**Large ribosomal subunit protein bL9m (MRPL9) in Bos taurus**

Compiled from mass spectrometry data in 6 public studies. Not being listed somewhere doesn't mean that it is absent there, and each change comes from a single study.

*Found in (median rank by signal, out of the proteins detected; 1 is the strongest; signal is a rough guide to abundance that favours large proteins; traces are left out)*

- myoblasts [rank 1300 of 4800 (1 study)]
- granulosa cells [rank 1400 of 4100 (1 study)]
- MDBK cells [rank 1500 of 3100 (1 study)]
- MDBK cells (Bos taurus with Caprine alphaherpesvirus 1) [rank 1500 of 3100 (1 study)]
- blastocyst [rank 1300 of 2000 (1 study)]
- kidney [rank 2200 of 5200 (1 study)]

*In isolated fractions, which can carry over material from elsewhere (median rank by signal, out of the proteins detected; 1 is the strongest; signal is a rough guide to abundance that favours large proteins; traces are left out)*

- heart, mitochondria [rank 740 of 3500 (1 study)]